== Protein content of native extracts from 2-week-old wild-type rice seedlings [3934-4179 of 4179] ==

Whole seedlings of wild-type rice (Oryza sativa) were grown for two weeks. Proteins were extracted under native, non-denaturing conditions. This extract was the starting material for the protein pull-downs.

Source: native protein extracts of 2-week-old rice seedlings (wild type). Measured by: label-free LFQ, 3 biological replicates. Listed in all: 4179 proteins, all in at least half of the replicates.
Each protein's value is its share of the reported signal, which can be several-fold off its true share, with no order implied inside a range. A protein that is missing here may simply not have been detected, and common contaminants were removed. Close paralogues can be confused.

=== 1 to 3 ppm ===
gene name	protein
ACA9/ACA8	Probable calcium-transporting ATPase 9, plasma membrane-type
ACLA-1/ACLA-2	ATP-citrate synthase subunit alpha chain protein 1
AMT1-1	Ammonium transporter 1 member 1
ARF12/ARF25/ARF6/…	Auxin response factor 12
ASB2	Anthranilate synthase beta subunit 2, chloroplastic
ATG5	Autophagy protein 5
B1026C12.5-1	Os07g0100300 protein
B1046G12.28	Os01g0198900 protein
B1130E07.18-1	Os09g0573200 protein
BAMY2	Beta-amylase 2, chloroplastic
CAL1	Defensin-like protein CAL1
Cht11	Chitinase 11
Cht3	Chitinase 3
CYP74A3/CYP74A4	Allene oxide synthase 3
D3	F-box/LRR-repeat MAX2 homolog
DRB4	Double-stranded RNA-binding protein 4
EXPB15/EXPB18	Expansin-B15
F3H-2	Flavanone 3-dioxygenase 2
FBN5	Fibrillin protein 5 homolog
FTSH7	ATP-dependent zinc metalloprotease FTSH 7, chloroplastic
FTSH9	ATP-dependent zinc metalloprotease FTSH 9, chloroplastic/mitochondrial
GLDH2/GLDH1	L-galactono-1,4-lactone dehydrogenase 2, mitochondrial
HUB2	E3 ubiquitin-protein ligase BRE1-like 2
IRL3	Plant intracellular Ras-group-related LRR protein 3
LOC_Os03g16900	Os03g0277000 protein
LOC_Os03g25390	Novel plant SNARE 11, putative, expressed
LOC_Os03g37130	Purple acid phosphatase
LOC_Os03g49230	N-acetyltransferase 5, putative, expressed
LOC_Os03g59320	Expressed protein
LOC_Os10g37480	Os10g0518800 protein
LOC_Os11g10060	Os11g0207000 protein
LOC_Os11g34360	Lung seven transmembrane receptor family protein, expressed
LOC_Os11g43250	Leucine Rich Repeat family protein, expressed
LOC_Os12g27070	Co-chaperone Hsc20 family protein, expressed
LOC_Os12g37720	Os12g0564600 protein
ME6	NADP-dependent malic enzyme, chloroplastic
MT-CYB	Cytochrome b
NANMT1	Nicotinate N-methyltransferase 1
NIN3	Neutral/alkaline invertase 3, chloroplastic
OEP80	Outer envelope protein 80, chloroplastic
OJ1046_F10.127	Os07g0184800 protein
OJ1163_G04.105	Os07g0508300 protein
OJ1316_A04.107	Os07g0647100 protein
Os01g0109300	Os01g0109300 protein
Os01g0173900	Os01g0173900 protein
Os01g0209000	Mannosyltransferase
Os01g0229200	Os01g0229200 protein
Os01g0299400	Os01g0299400 protein
Os01g0337600	Os01g0337600 protein
Os01g0616600	Membrane-associated salt-inducible protein-like
Os01g0618500	DEAD-box ATP-dependent RNA helicase 26
Os01g0620100	Os01g0620100 protein
Os01g0626300	Os01g0626300 protein
Os01g0716400	Os01g0716400 protein
Os01g0772700	Os01g0772700 protein
Os01g0775600	Os01g0775600 protein
Os01g0881500	Os01g0881500 protein
Os02g0102400	Os02g0102400 protein
Os02g0137000	Os02g0137000 protein
Os02g0180000	Probable protein phosphatase 2C 11
Os02g0189100	Os02g0189100 protein
Os02g0203700	Os02g0203700 protein
Os02g0207900	Os02g0207900 protein
Os02g0224200	Serine/threonine protein phosphatase 2A 55 kDa regulatory subunit B beta isoform
Os02g0490500	Glycosyltransferase
Os02g0552000	Transmembrane 9 superfamily member
Os02g0705100	Hydrolase, alpha/beta fold family-like
Os02g0725600	Os02g0725600 protein
Os02g0764500	Chlorophyll a-b binding protein, chloroplastic
Os02g0783700	Os02g0783700 protein
Os02g0822800	Acyl-CoA binding protein-like
Os02g0828566	Os02g0828566 protein
Os02g0829400	Os02g0829400 protein
Os03g0136500	Expressed protein
Os03g0153900	FAD binding domain containing protein, expressed
Os03g0164700	Os03g0164700 protein
Os03g0201100	Os03g0201100 protein
Os03g0250000	39 kDa EF-Hand containing protein, putative, expressed
Os03g0261900	Os03g0261900 protein
Os03g0265700	Os03g0265700 protein
Os03g0314500	Os03g0314500 protein
Os03g0356484	Os03g0356484 protein
Os03g0650700	Elongation factor Tu family protein, putative, expressed
Os03g0683700	Os03g0683700 protein
Os03g0708400	Expressed protein
Os03g0729100	Os03g0729100 protein
Os03g0747700	Expressed protein
Os03g0757200	Glucosyl transferase, putative, expressed
Os03g0760600	Os03g0760600 protein
Os03g0821800	Glycosyl transferase, group 2 family protein, expressed
Os03g0823200	Os03g0823100 protein
Os03g0850700	Os03g0850700 protein
Os04g0102600	OSJNBa0068L06.9 protein
Os04g0107500	OSJNBb0085F13.13 protein
Os04g0107700	OSJNBb0085F13.15 protein
Os04g0127300	Os04g0127300 protein
Os04g0288100	Os04g0288100 protein
Os04g0379300	OSJNBa0083D01.21 protein
Os04g0445800	Os04g0445800 protein
Os04g0501700	Gamma-tubulin complex component
Os04g0516600	OSJNBb0072M01.18 protein
Os04g0525000	OSJNBa0038O10.2 protein
Os04g0542900	Os04g0542900 protein
Os04g0555600	Os04g0555600 protein
Os04g0559400	Branched-chain-amino-acid aminotransferase
Os04g0560500	Os04g0560500 protein
Os04g0578700	Os04g0578700 protein
Os04g0602400	Maltose excess protein 1-like, chloroplastic
Os04g0608100	Os04g0608100 protein
Os04g0619400	OSJNBa0058K23.11 protein
Os04g0620700	Nucleolin 2
Os04g0663700	Os04g0663700 protein
Os04g0690300	Os04g0690300 protein
Os05g0113000	Os05g0113000 protein
Os05g0169400	Os05g0169400 protein
Os05g0301600	Os05g0301600 protein
Os05g0389300	Os05g0389300 protein
Os05g0390500	Os05g0390500 protein
Os05g0446800	Arginyl-tRNA--protein transferase
Os05g0509700	Os05g0509700 protein
Os05g0573200	Isocitrate dehydrogenase
Os05g0592000	Os05g0592000 protein
Os06g0109600	UMP-CMP kinase 1
Os06g0136000	Os06g0136000 protein
Os06g0162500	Os06g0162500 protein
Os06g0164100	Serine/threonine-protein phosphatase
Os06g0210400	Os06g0210400 protein
Os06g0255300	Os06g0255300 protein
Os06g0294600	Os06g0294600 protein
Os06g0300500	Os06g0300500 protein
Os06g0484500	Os06g0484500 protein
Os06g0632700	Os06g0632700 protein
Os06g0708832	Os06g0708832 protein
Os06g0717100	Os06g0717100 protein
Os07g0145400	Os07g0145400 protein
Os07g0274700	Os07g0274700 protein
Os07g0502200	Protein DETOXIFICATION
Os07g0602200	Os07g0602200 protein
Os07g0631100	Transcription elongation factor 1 homolog
Os07g0663600	Os07g0663600 protein
Os07g0671800	Os07g0671800 protein
Os07g0693900	Os07g0693900 protein
Os08g0114100	Os08g0114100 protein
Os08g0148267	Os08g0148267 protein
Os08g0241600	Os08g0241600 protein
Os08g0276200	Os08g0276200 protein
Os08g0278900	Os08g0278900 protein
Os08g0282000	Os08g0282000 protein
Os08g0434300	Malate dehydrogenase
Os08g0439100	Os08g0439100 protein
Os08g0482100	Os08g0482100 protein
Os09g0252800	Os09g0252800 protein
Os09g0298400	Os09g0298400 protein
Os09g0314300	Os09g0314300 protein
Os09g0370200	Os09g0370200 protein
Os09g0386400	Os09g0386400 protein
Os09g0462200	Os09g0462200 protein
Os09g0470900	Os09g0470900 protein
Os09g0482900	Glycosyltransferase
Os09g0506000	Purple acid phosphatase
Os09g0517700	Acyl-CoA thioester hydrolase-like
Os09g0557400	Os09g0557400 protein
Os10g0355800	ATP synthase subunit beta
Os10g0441800	Os10g0441800 protein
Os10g0445500	Os10g0445500 protein
Os10g0477800	Os10g0477800 protein
Os10g0484900	Expressed protein
Os10g0498600	Os10g0498600 protein
Os10g0517500	Cys/Met metabolism PLP-dependent enzyme family protein, expressed
Os10g0580700	Ankyrin
Os11g0116550	Os11g0116550 protein
Os11g0151700	Purple acid phosphatase
Os11g0158600	Os11g0158600 protein
Os11g0568600	Os11g0568600 protein
Os11g0643700	Os11g0643700 protein
Os11g0670700	Os11g0670700 protein
Os12g0118800	Expressed protein
Os12g0162500	BZIP transcriptional activator RSG, putative, expressed
Os12g0163700	Os12g0163700 protein
Os12g0192500	Probable thiamine biosynthetic bifunctional enzyme, chloroplastic
Os12g0500700	Os12g0500700 protein
Os12g0563500	Metallopeptidase family M24 containing protein, expressed
OSJNBa0014K08.33-2	Os01g0746200 protein
OSJNBa0057L21.1	Dynamin-related protein 1C, putative, expressed
OSJNBb0021G19.8	Expressed protein
OSJNBb0062P14.116-1	Os07g0452500 protein
P0020E09.22-1	Os01g0977600 protein
P0418E08.117	Os07g0241800 protein
P0423B08.8-1	Os01g0862200 protein
P0434A03.138	Os07g0481100 protein
P0458H05.109	Os07g0540100 protein
P0460C04.19	Os01g0833150 protein
P0460C04.33-1	V-type proton ATPase subunit a
P0592E11.17-2	Chromatin remodeling protein-like
P0648C09.14	Os01g0874900 protein
P0666G10.131	Os08g0540100 protein
P0671D01.44-1	Os01g0663800 protein
P0677H08.27-1	Os01g0869000 protein
P0681F05.132	Os07g0531500 protein
P0681F05.133	Os07g0531600 protein
P0705A05.112-2	Os08g0564300 protein
P0708B04.3-1	Os08g0442300 protein
P0708D12.1	Os05g0200280 protein
P0711H09.10-2	Os08g0512400 protein
PIP2-3	Probable aquaporin PIP2-3
PIR7B	Esterase PIR7B
PL10B	DEAD-box ATP-dependent RNA helicase 52B
prx45	Peroxidase
prx55	Peroxidase
prx83	Peroxidase
PUB12	U-box domain-containing protein 12
RBP-208	RNA-binding protein 208
RPA2B	Replication protein A 32 kDa subunit B
SCAMP3	Secretory carrier-associated membrane protein 3
Smt1-1	Cycloartenol-C-24-methyltransferase 1
SUS5	Sucrose synthase 5
UXS-2	Os01g0315800 protein
XCT	Protein XAP5 CIRCADIAN TIMEKEEPER

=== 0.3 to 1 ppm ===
symbol	protein
B1120F06.137	Os07g0295400 protein
LOC_Os03g02270	Expressed protein
LOC_Os03g03810	Gamma-thionin PPT, putative, expressed
OJ1077_E05.22-1	Os02g0176100 protein
Os01g0208400	Os01g0208400 protein
Os01g0347600	Os01g0347600 protein
Os01g0889900	Serine/threonine-protein kinase
Os01g0924900	Os01g0924900 protein
Os02g0137500	Probable histone acetyltransferase HAC-like 1
Os02g0219900	CASP-like protein 2D1
Os02g0504100	Os02g0504100 protein
Os04g0641000	DNA-directed RNA polymerase subunit beta
Os05g0127500	Os05g0127500 protein
Os05g0144100	Os05g0144100 protein
Os05g0392700	Os05g0392700 protein
Os05g0535900	Os05g0535900 protein
Os06g0137700	Os06g0137700 protein
Os06g0218100	Os06g0218100 protein
Os07g0185800	Os07g0185800 protein
Os07g0693400	Os07g0693400 protein
Os10g0115600	Os10g0115600 protein
Os10g0456400	Expressed protein
Os10g0534900	Associated with HOX family protein, expressed
Os11g0518900	Os11g0518900 protein
OSJNBa0049B20.17	Os01g0248300 protein
OSJNBb0024N19.16	Expressed protein
P0419C03.10-1	Os02g0475300 protein

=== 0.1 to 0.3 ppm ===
gene	name
Os12g0616500	Os12g0616500 protein